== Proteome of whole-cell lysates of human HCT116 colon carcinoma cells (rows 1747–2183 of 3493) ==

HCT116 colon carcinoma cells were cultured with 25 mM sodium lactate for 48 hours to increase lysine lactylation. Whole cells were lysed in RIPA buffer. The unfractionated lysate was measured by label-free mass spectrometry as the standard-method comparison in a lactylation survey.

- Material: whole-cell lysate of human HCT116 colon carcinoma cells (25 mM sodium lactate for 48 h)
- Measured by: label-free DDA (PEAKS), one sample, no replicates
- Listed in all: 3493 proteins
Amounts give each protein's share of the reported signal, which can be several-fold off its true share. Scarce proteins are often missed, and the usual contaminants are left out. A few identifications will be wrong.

symbol	protein_name	share (ppm)
RAB8A	Ras-related protein Rab-8A	41
GNPDA1	Glucosamine-6-phosphate deaminase 1	41
MIPEP	Mitochondrial intermediate peptidase	41
SYT1	Synaptotagmin-1	41
ATP2B1	Plasma membrane calcium-transporting ATPase 1	41
MRPL22	Large ribosomal subunit protein uL22m	41
BRD2	Bromodomain-containing protein 2	41
IMP4	U3 small nucleolar ribonucleoprotein protein IMP4	41
MRPS12	Small ribosomal subunit protein uS12m	41
TRIP12	E3 ubiquitin-protein ligase TRIP12	41
ARID1A	AT-rich interactive domain-containing protein 1A	41
SRSF5	Serine/arginine-rich splicing factor 5	40
PFN2	Profilin-2	40
M6PR	Cation-dependent mannose-6-phosphate receptor	40
CDK9	Cyclin-dependent kinase 9	40
UTP6	U3 small nucleolar RNA-associated protein 6 homolog	40
UBE2V1	Ubiquitin-conjugating enzyme E2 variant 1	40
SREK1	Splicing regulatory glutamine/lysine-rich protein 1	40
RBM34	RNA-binding protein 34	40
IFITM3	Interferon-induced transmembrane protein 3	40
GNL1	Guanine nucleotide-binding protein-like 1	40
AK1	Adenylate kinase isoenzyme 1	40
MVD	Diphosphomevalonate decarboxylase	40
MRPS15	Small ribosomal subunit protein uS15m	40
DHX29	ATP-dependent RNA helicase DHX29	39
SYNGR2	Synaptogyrin-2	39
MRPS28	Small ribosomal subunit protein bS1m	39
SMARCB1	SWI/SNF-related matrix-associated actin-dependent regulator of chromatin subfamily B member 1	39
COPS8	COP9 signalosome complex subunit 8	39
MRPS26	Small ribosomal subunit protein mS26	39
ARPC4	Actin-related protein 2/3 complex subunit 4	39
PQBP1	Polyglutamine-binding protein 1	39
UMPS	Uridine 5'-monophosphate synthase	39
ARL1	ADP-ribosylation factor-like protein 1	39
SUN2	SUN domain-containing protein 2	39
MBD2	Methyl-CpG-binding domain protein 2	39
KPNA6	Importin subunit alpha-7	39
NPC1	NPC intracellular cholesterol transporter 1	39
UBA3	NEDD8-activating enzyme E1 catalytic subunit	39
PFAS	Phosphoribosylformylglycinamidine synthase	39
CHMP4B	Charged multivesicular body protein 4b	39
DDB2	DNA damage-binding protein 2	39
GALK1	Galactokinase	39
IWS1	Protein IWS1 homolog	39
TM9SF3	Transmembrane 9 superfamily member 3	39
SEPHS1	Selenide, water dikinase 1	38
PAFAH1B1	Platelet-activating factor acetylhydrolase IB subunit beta	38
NSUN5	28S rRNA (cytosine-C(5))-methyltransferase	38
ECPAS	Proteasome adapter and scaffold protein ECM29	38
DYNLL2	Dynein light chain 2, cytoplasmic	38
GLB1	Beta-galactosidase	38
FKBP9	Peptidyl-prolyl cis-trans isomerase FKBP9	38
MRPL28	Large ribosomal subunit protein bL28m	38
PPIL1	Peptidyl-prolyl cis-trans isomerase-like 1	38
PPL	Periplakin	38
LAMTOR5	Ragulator complex protein LAMTOR5	38
STAM	Signal transducing adapter molecule 1	38
DARS2	Aspartate--tRNA ligase, mitochondrial	38
MINPP1	Multiple inositol polyphosphate phosphatase 1	38
PAXBP1	PAX3- and PAX7-binding protein 1	38
MSH2	DNA mismatch repair protein Msh2	38
TMED5	Transmembrane emp24 domain-containing protein 5	38
RTN3	Reticulon-3	38
PNO1	RNA-binding protein PNO1	37
MRPL14	Large ribosomal subunit protein uL14m	37
SCO1	Protein SCO1 homolog, mitochondrial	37
CPNE1	Copine-1	37
WDR74	WD repeat-containing protein 74	37
TMEM205	Transmembrane protein 205	37
CPD	Carboxypeptidase D	37
EPS8L2	Epidermal growth factor receptor kinase substrate 8-like protein 2	37
COX7C	Cytochrome c oxidase subunit 7C, mitochondrial	37
CD2BP2	CD2 antigen cytoplasmic tail-binding protein 2	37
SMN1	Survival motor neuron protein	37
NAA50	N-alpha-acetyltransferase 50	37
WDR5	WD repeat-containing protein 5	37
MPI	Mannose-6-phosphate isomerase	37
NME3	Nucleoside diphosphate kinase 3	37
COPZ1	Coatomer subunit zeta-1	37
EIF2AK2	Interferon-induced, double-stranded RNA-activated protein kinase	37
PRP4K	Serine/threonine-protein kinase PRP4 homolog	37
LRRFIP1	Leucine-rich repeat flightless-interacting protein 1	37
NFS1	Cysteine desulfurase	37
REEP6	Receptor expression-enhancing protein 6	36
SEC23IP	SEC23-interacting protein	36
ARL3	ADP-ribosylation factor-like protein 3	36
GATAD2B	Transcriptional repressor p66-beta	36
MRPL17	Large ribosomal subunit protein bL17m	36
PCCB	Propionyl-CoA carboxylase beta chain, mitochondrial	36
STK24	Serine/threonine-protein kinase 24	36
CLPB	Mitochondrial disaggregase	36
SFXN3	Sideroflexin-3	36
SMPDL3B	Acid sphingomyelinase-like phosphodiesterase 3b	36
EFHD2	EF-hand domain-containing protein D2	36
ADSS2	Adenylosuccinate synthetase isozyme 2	36
PDPR	Pyruvate dehydrogenase phosphatase regulatory subunit, mitochondrial	35
SPCS1	Signal peptidase complex subunit 1	35
PDCD5	Programmed cell death protein 5	35
CFL2	Cofilin-2	35
MRPL55	Large ribosomal subunit protein mL55	35
SPINT1	Kunitz-type protease inhibitor 1	35
ABCF1	ATP-binding cassette sub-family F member 1	35
PCNP	PEST proteolytic signal-containing nuclear protein	35
PLOD3	Multifunctional procollagen lysine hydroxylase and glycosyltransferase LH3	35
EXOSC6	Exosome complex component MTR3	35
IL18	Interleukin-18	35
MRPS6	Small ribosomal subunit protein bS6m	35
RBM10	RNA-binding protein 10	35
THOC3	THO complex subunit 3	35
PCK2	Phosphoenolpyruvate carboxykinase [GTP], mitochondrial	35
CTSA	Lysosomal protective protein	35
AKAP8	A-kinase anchor protein 8	35
DR1	Protein Dr1	35
YTHDC1	YTH domain-containing protein 1	35
KPNA4	Importin subunit alpha-3	35
MFAP1	Microfibrillar-associated protein 1	35
AIP	AH receptor-interacting protein	35
LAMTOR3	Ragulator complex protein LAMTOR3	35
AP3D1	AP-3 complex subunit delta-1	34
SMARCD2	SWI/SNF-related matrix-associated actin-dependent regulator of chromatin subfamily D member 2	34
GOLM1	Golgi membrane protein 1	34
AP2A2	AP-2 complex subunit alpha-2	34
DCAF7	DDB1- and CUL4-associated factor 7	34
EDF1	Endothelial differentiation-related factor 1	34
MRPL42	Large ribosomal subunit protein mL42	34
MRM3	rRNA methyltransferase 3, mitochondrial	34
CLUH	Clustered mitochondria protein homolog	34
AQR	RNA helicase aquarius	34
SEC11A	Signal peptidase complex catalytic subunit SEC11A	34
ITGAV	Integrin alpha-V	34
MBD3	Methyl-CpG-binding domain protein 3	34
PPIE	Peptidyl-prolyl cis-trans isomerase E	34
CPNE7	Copine-7	34
MPHOSPH8	M-phase phosphoprotein 8	34
TRAM1	Translocating chain-associated membrane protein 1	34
PCBP3	Poly(rC)-binding protein 3	34
NCKAP1	Nck-associated protein 1	34
EIF4A2	Eukaryotic initiation factor 4A-II	34
AP3S1	AP-3 complex subunit sigma-1	34
ASAH1	Acid ceramidase	33
ZC3H14	Zinc finger CCCH domain-containing protein 14	33
DIAPH1	Protein diaphanous homolog 1	33
HMGCL	Hydroxymethylglutaryl-CoA lyase, mitochondrial	33
GFUS	GDP-L-fucose synthase	33
GTF3C4	General transcription factor 3C polypeptide 4	33
NUDT19	Acyl-coenzyme A diphosphatase NUDT19	33
PDXDC1	Pyridoxal-dependent decarboxylase domain-containing protein 1	33
MRPL52	Large ribosomal subunit protein mL52	33
WDR18	WD repeat-containing protein 18	33
PPP3R1	Calcineurin subunit B type 1	33
CHCHD4	Mitochondrial intermembrane space import and assembly protein 40	33
CLYBL	Citramalyl-CoA lyase, mitochondrial	33
GNA13	Guanine nucleotide-binding protein subunit alpha-13	33
WDR82	WD repeat-containing protein 82	33
RFC1	Replication factor C subunit 1	33
LHPP	Phospholysine phosphohistidine inorganic pyrophosphate phosphatase	33
PDXK	Pyridoxal kinase	33
IPO9	Importin-9	33
ALDH4A1	Delta-1-pyrroline-5-carboxylate dehydrogenase, mitochondrial	33
CTNNBL1	Beta-catenin-like protein 1	33
RPRD1B	Regulation of nuclear pre-mRNA domain-containing protein 1B	33
FAHD1	Oxaloacetate tautomerase FAHD1, mitochondrial	33
DCTN1	Dynactin subunit 1	32
ERRFI1	ERBB receptor feedback inhibitor 1	32
EXOSC1	Exosome complex component CSL4	32
DNM1L	Dynamin-1-like protein	32
RBM12	RNA-binding protein 12	32
RFC5	Replication factor C subunit 5	32
GOLGA5	Golgin subfamily A member 5	32
THUMPD1	THUMP domain-containing protein 1	32
TPP2	Tripeptidyl-peptidase 2	32
PPIG	Peptidyl-prolyl cis-trans isomerase G	32
DNAJC9	DnaJ homolog subfamily C member 9	32
LEMD2	LEM domain-containing protein 2	31
TMA7	Translation machinery-associated protein 7	31
DSC2	Desmocollin-2	31
ACOT13	Acyl-coenzyme A thioesterase 13	31
EIF5	Eukaryotic translation initiation factor 5	31
IPO4	Importin-4	31
NDUFA3	NADH dehydrogenase [ubiquinone] 1 alpha subcomplex subunit 3	31
COPS3	COP9 signalosome complex subunit 3	31
CSNK1A1	Casein kinase I isoform alpha	31
YY1	Transcriptional repressor protein YY1	31
MRPS16	Small ribosomal subunit protein bS16m	31
ECHDC1	Ethylmalonyl-CoA decarboxylase	31
GTF2F2	General transcription factor IIF subunit 2	31
PPME1	Protein phosphatase methylesterase 1	31
PRPS2	Ribose-phosphate pyrophosphokinase 2	31
SRM	Spermidine synthase	31
NXF1	Nuclear RNA export factor 1	31
CNOT1	CCR4-NOT transcription complex subunit 1	31
DRG1	Developmentally-regulated GTP-binding protein 1	31
SELENOI	Ethanolaminephosphotransferase 1	31
MMS19	MMS19 nucleotide excision repair protein homolog	30
HCCS	Holocytochrome c-type synthase	30
CUL2	Cullin-2	30
NUP214	Nuclear pore complex protein Nup214	30
LARP7	La-related protein 7	30
CBX8	Chromobox protein homolog 8	30
TUBA1A	Tubulin alpha-1A chain	30
LAD1	Ladinin-1	30
CD2AP	CD2-associated protein	30
UNG	Uracil-DNA glycosylase	30
INTS3	Integrator complex subunit 3	30
ATXN10	Ataxin-10	30
MAP2K2	Dual specificity mitogen-activated protein kinase kinase 2	30
CHAMP1	Chromosome alignment-maintaining phosphoprotein 1	30
MRPL32	Large ribosomal subunit protein bL32m	30
SLC39A7	Zinc transporter SLC39A7	30
PNPLA6	Patatin-like phospholipase domain-containing protein 6	30
TSTD1	Thiosulfate:glutathione sulfurtransferase	30
GGCT	Gamma-glutamylcyclotransferase	30
WDR55	WD repeat-containing protein 55	30
DNAJC7	DnaJ homolog subfamily C member 7	30
SRP19	Signal recognition particle 19 kDa protein	30
SEPTIN10	Septin-10	30
HIGD1A	HIG1 domain family member 1A, mitochondrial	30
NDUFC2	NADH dehydrogenase [ubiquinone] 1 subunit C2	30
LPCAT1	Lysophosphatidylcholine acyltransferase 1	29
DDX10	Probable ATP-dependent RNA helicase DDX10	29
GTF3C1	General transcription factor 3C polypeptide 1	29
PUS7	Pseudouridylate synthase 7 homolog	29
TNPO3	Transportin-3	29
SULT1A3	Sulfotransferase 1A3	29
SULT1A4	Sulfotransferase 1A4	29
CTCF	Transcriptional repressor CTCF	29
NDUFB3	NADH dehydrogenase [ubiquinone] 1 beta subcomplex subunit 3	29
NUDCD1	NudC domain-containing protein 1	29
CTPS1	CTP synthase 1	29
BCL2L13	Bcl-2-like protein 13	29
TSPAN6	Tetraspanin-6	29
CCDC86	Coiled-coil domain-containing protein 86	29
RAP2B	Ras-related protein Rap-2b	29
VPS29	Vacuolar protein sorting-associated protein 29	28
JPT2	Jupiter microtubule associated homolog 2	28
CRIP1	Cysteine-rich protein 1	28
CALD1	Caldesmon	28
STXBP2	Syntaxin-binding protein 2	28
NOP9	Nucleolar protein 9	28
PPAN	Suppressor of SWI4 1 homolog	28
XAB2	Pre-mRNA-splicing factor SYF1	28
POLR2D	DNA-directed RNA polymerase II subunit RPB4	28
PRNP	Major prion protein	28
PPP1R14B	Protein phosphatase 1 regulatory subunit 14B	28
CHP1	Calcineurin B homologous protein 1	28
TRIP6	Thyroid receptor-interacting protein 6	28
MYH14	Myosin-14	28
DCAF1	DDB1- and CUL4-associated factor 1	28
PROCR	Endothelial protein C receptor	28
SMAP	Small acidic protein	28
RER1	Protein RER1	28
SIAE	Sialate O-acetylesterase	28
BARGIN	Bargin	28
SH3BP1	SH3 domain-binding protein 1	28
CHMP1A	Charged multivesicular body protein 1a	28
LAMB1	Laminin subunit beta-1	28
DAG1	Dystroglycan 1	28
PTPN1	Tyrosine-protein phosphatase non-receptor type 1	28
TMEM70	Transmembrane protein 70, mitochondrial	28
TOMM7	Mitochondrial import receptor subunit TOM7 homolog	28
DCPS	m7GpppX diphosphatase	28
RAC2	Ras-related C3 botulinum toxin substrate 2	28
BNIP1	Vesicle transport protein SEC20	28
EARS2	Nondiscriminating glutamyl-tRNA synthetase EARS2, mitochondrial	28
PXN	Paxillin	28
MCMBP	Mini-chromosome maintenance complex-binding protein	28
UFL1	E3 UFM1-protein ligase 1	28
RNASET2	Ribonuclease T2	27
POLR2E	DNA-directed RNA polymerases I, II, and III subunit RPABC1	27
ENPP4	Bis(5'-adenosyl)-triphosphatase ENPP4	27
ARMC1	Armadillo repeat-containing protein 1	27
LEMD3	Inner nuclear membrane protein Man1	27
NDUFA12	NADH dehydrogenase [ubiquinone] 1 alpha subcomplex subunit 12	27
TMEM214	Transmembrane protein 214	27
VPS4B	Vacuolar protein sorting-associated protein 4B	27
POLR2H	DNA-directed RNA polymerases I, II, and III subunit RPABC3	27
RAB35	Ras-related protein Rab-35	27
DYNC1I2	Cytoplasmic dynein 1 intermediate chain 2	27
FECH	Ferrochelatase, mitochondrial	27
RHOC	Rho-related GTP-binding protein RhoC	27
VBP1	Prefoldin subunit 3	27
ENY2	Transcription and mRNA export factor ENY2	27
PAIP1	Polyadenylate-binding protein-interacting protein 1	27
FXN	Frataxin, mitochondrial	26
GSPT2	Eukaryotic peptide chain release factor GTP-binding subunit ERF3B	26
EHMT2	Histone-lysine N-methyltransferase EHMT2	26
TMCO1	Calcium load-activated calcium channel	26
CDKN2AIPNL	CDKN2AIP N-terminal-like protein	26
OXSM	3-oxoacyl-[acyl-carrier-protein] synthase, mitochondrial	26
TOP2B	DNA topoisomerase 2-beta	26
NT5C	5'(3')-deoxyribonucleotidase, cytosolic type	26
DPP3	Dipeptidyl peptidase 3	26
MOB4	MOB-like protein phocein	26
DDRGK1	DDRGK domain-containing protein 1	26
MICOS13	MICOS complex subunit MIC13	26
RPF1	Ribosome production factor 1	26
ARPC5L	Actin-related protein 2/3 complex subunit 5-like protein	26
NDUFB7	NADH dehydrogenase [ubiquinone] 1 beta subcomplex subunit 7	26
KDM3B	Lysine-specific demethylase 3B	26
SURF1	Surfeit locus protein 1	26
ZC3H18	Zinc finger CCCH domain-containing protein 18	26
UFM1	Ubiquitin-fold modifier 1	26
MOV10	Helicase MOV-10	26
ADAM9	Disintegrin and metalloproteinase domain-containing protein 9	26
PLIN2	Perilipin-2	25
RBM22	Pre-mRNA-splicing factor RBM22	25
IDI1	Isopentenyl-diphosphate Delta-isomerase 1	25
CD276	CD276 antigen	25
STOM	Stomatin	25
XPO5	Exportin-5	25
PPP2CA	Serine/threonine-protein phosphatase 2A catalytic subunit alpha isoform	25
HSPA1L	Heat shock 70 kDa protein 1-like	25
DERL2	Derlin-2	25
C11orf54	Ester hydrolase C11orf54	25
NUP188	Nucleoporin NUP188	25
UQCC2	Ubiquinol-cytochrome c reductase complex assembly factor 2	25
PRKRA	Interferon-inducible double-stranded RNA-dependent protein kinase activator A	25
CPS1	Carbamoyl-phosphate synthase [ammonia], mitochondrial	25
BROX	BRO1 domain-containing protein BROX	25
LSM6	U6 snRNA-associated Sm-like protein LSm6	25
RRM1	Ribonucleoside-diphosphate reductase large subunit	25
CWC15	Spliceosome-associated protein CWC15 homolog	25
NFKB2	Nuclear factor NF-kappa-B p100 subunit	25
DFFA	DNA fragmentation factor subunit alpha	25
ARMCX3	Armadillo repeat-containing X-linked protein 3	25
UTP11	Probable U3 small nucleolar RNA-associated protein 11	25
GTPBP10	GTP-binding protein 10	25
RRP15	RRP15-like protein	25
RRP7A	Ribosomal RNA-processing protein 7 homolog A	25
TMEM14C	Transmembrane protein 14C	25
AHCTF1	Protein ELYS	25
CNN2	Calponin-2	25
CIAPIN1	Anamorsin	24
PGK2	Phosphoglycerate kinase 2	24
EMC1	ER membrane protein complex subunit 1	24
LAS1L	Ribosomal biogenesis protein LAS1L	24
INF2	Inverted formin-2	24
DBNL	Drebrin-like protein	24
MCTS1	Malignant T-cell-amplified sequence 1	24
RAB18	Ras-related protein Rab-18	24
PRPF38A	Pre-mRNA-splicing factor 38A	24
SNX9	Sorting nexin-9	24
GPS1	COP9 signalosome complex subunit 1	24
EIF2A	Eukaryotic translation initiation factor 2A	24
NOP53	Ribosome biogenesis protein NOP53	24
NELFE	Negative elongation factor E	24
ACBD3	Golgi resident protein GCP60	24
PBRM1	Protein polybromo-1	24
ISOC2	Isochorismatase domain-containing protein 2	24
RNGTT	mRNA-capping enzyme	24
TUBA4A	Tubulin alpha-4A chain	24
PPIL3	Peptidyl-prolyl cis-trans isomerase-like 3	24
DDX56	Probable ATP-dependent RNA helicase DDX56	24
IMP3	U3 small nucleolar ribonucleoprotein protein IMP3	24
ISOC1	Isochorismatase domain-containing protein 1	24
YME1L1	ATP-dependent zinc metalloprotease YME1L1	24
ATP13A1	Endoplasmic reticulum transmembrane helix translocase	24
CLNS1A	Methylosome subunit pICln	24
PCID2	PCI domain-containing protein 2	24
SNTB2	Beta-2-syntrophin	23
SEC24C	Protein transport protein Sec24C	23
NGDN	Neuroguidin	23
OGA	Protein O-GlcNAcase	23
SIGMAR1	Sigma non-opioid intracellular receptor 1	23
DYNC1LI1	Cytoplasmic dynein 1 light intermediate chain 1	23
PURA	Transcriptional activator protein Pur-alpha	23
UBAP2	Ubiquitin-associated protein 2	23
GPKOW	G-patch domain and KOW motifs-containing protein	23
ZNF512	Zinc finger protein 512	23
SLC25A13	Electrogenic aspartate/glutamate antiporter SLC25A13, mitochondrial	23
ALDH5A1	Succinate-semialdehyde dehydrogenase, mitochondrial	23
COPG2	Coatomer subunit gamma-2	23
ARHGAP12	Rho GTPase-activating protein 12	23
HSP90B2P	Putative endoplasmin-like protein	23
ANK2	Ankyrin-2	23
MAIP1	m-AAA protease-interacting protein 1, mitochondrial	23
TFB1M	Dimethyladenosine transferase 1, mitochondrial	23
PPP1R9B	Neurabin-2	23
NANS	N-acetylneuraminate-9-phosphate synthase	23
CYB5A	Cytochrome b5	23
SLC44A2	Choline transporter-like protein 2	23
STAU1	Double-stranded RNA-binding protein Staufen homolog 1	22
ZC3H15	Zinc finger CCCH domain-containing protein 15	22
ARF1	ADP-ribosylation factor 1	22
WRNIP1	ATPase WRNIP1	22
POFUT1	GDP-fucose protein O-fucosyltransferase 1	22
PI4K2A	Phosphatidylinositol 4-kinase type 2-alpha	22
LAMC1	Laminin subunit gamma-1	22
GLYR1	Cytokine-like nuclear factor N-PAC	22
WDR33	pre-mRNA 3' end processing protein WDR33	22
RBM15	RNA-binding protein 15	22
NUP35	Nucleoporin NUP35	22
SNX6	Sorting nexin-6	22
NT5E	5'-nucleotidase	22
GPRC5A	Retinoic acid-induced protein 3	22
DNPEP	Aspartyl aminopeptidase	22
OGT	UDP-N-acetylglucosamine--peptide N-acetylglucosaminyltransferase 110 kDa subunit	22
ERGIC3	Endoplasmic reticulum-Golgi intermediate compartment protein 3	22
MAGT1	Dolichyl-diphosphooligosaccharide--protein glycosyltransferase subunit MAGT1	22
MCU	Calcium uniporter protein, mitochondrial	22
EML4	Echinoderm microtubule-associated protein-like 4	22
SRBD1	S1 RNA-binding domain-containing protein 1	22
SCPEP1	Retinoid-inducible serine carboxypeptidase	22
LUC7L	Putative RNA-binding protein Luc7-like 1	22
ITGB5	Integrin beta-5	22
CAV2	Caveolin-2	22
EIF3J	Eukaryotic translation initiation factor 3 subunit J	22
SCAMP2	Secretory carrier-associated membrane protein 2	22
DHODH	Dihydroorotate dehydrogenase (quinone), mitochondrial	22
ISCU	Iron-sulfur cluster assembly enzyme ISCU	22
SPINT2	Kunitz-type protease inhibitor 2	22
THOC6	THO complex subunit 6	22
LYN	Tyrosine-protein kinase Lyn	22
STX12	Syntaxin-12	22
PAK1IP1	p21-activated protein kinase-interacting protein 1	22
PLBD2	Putative phospholipase B-like 2	22
SDHC	Succinate dehydrogenase cytochrome b560 subunit, mitochondrial	22
SMPD4	Sphingomyelin phosphodiesterase 4	22
KIAA2013	Uncharacterized protein KIAA2013	22
APP	Amyloid-beta precursor protein	21
DNAJC19	Mitochondrial import inner membrane translocase subunit TIM14	21
L2HGDH	L-2-hydroxyglutarate dehydrogenase, mitochondrial	21
HGS	Hepatocyte growth factor-regulated tyrosine kinase substrate	21
NFU1	NFU1 iron-sulfur cluster scaffold homolog, mitochondrial	21
RPRD1A	Regulation of nuclear pre-mRNA domain-containing protein 1A	21
PTBP3	Polypyrimidine tract-binding protein 3	21
PODXL	Podocalyxin	21
SEC61G	Protein transport protein Sec61 subunit gamma	21
RBM12B	RNA-binding protein 12B	21
TTC1	Tetratricopeptide repeat protein 1	21
PLPBP	Pyridoxal phosphate homeostasis protein	21
DNASE2	Deoxyribonuclease-2-alpha	21
UBQLN1	Ubiquilin-1	21
MSMO1	Methylsterol monooxygenase 1	21
PBXIP1	Pre-B-cell leukemia transcription factor-interacting protein 1	21
ZC3HAV1	Zinc finger CCCH-type antiviral protein 1	21
TRIR	Telomerase RNA component interacting RNase	21